RHTO_07185 – CBS and PB1 domain containing protein in Rhodotorula toruloides [M7WZD3]

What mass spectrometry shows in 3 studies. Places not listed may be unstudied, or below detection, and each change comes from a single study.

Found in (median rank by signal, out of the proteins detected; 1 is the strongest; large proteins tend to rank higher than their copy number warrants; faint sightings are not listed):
cultured cells	no. 690 of 2800 (3 studies, 610 to 810)

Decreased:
Rhodotorula toruloides cells grown on xylose in batch bioreactors | 120 h stationary phase vs 48 h exponential phase | 2.3× (n=3)
Rhodotorula toruloides cells grown on xylose in batch bioreactors | 168 h late stationary phase vs 48 h exponential phase | 2.5× (n=3)